OGDH Transket_pyr domain-containing protein, Cavia porcellus

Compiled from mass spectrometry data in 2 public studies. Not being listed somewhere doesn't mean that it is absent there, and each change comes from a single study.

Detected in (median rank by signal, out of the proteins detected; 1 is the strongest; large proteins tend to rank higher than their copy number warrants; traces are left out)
- choroid  no. 260 of 6700 (1 study)
- sclera  no. 300 of 6100 (1 study)
- cochlea  no. 160 of 1300 (1 study)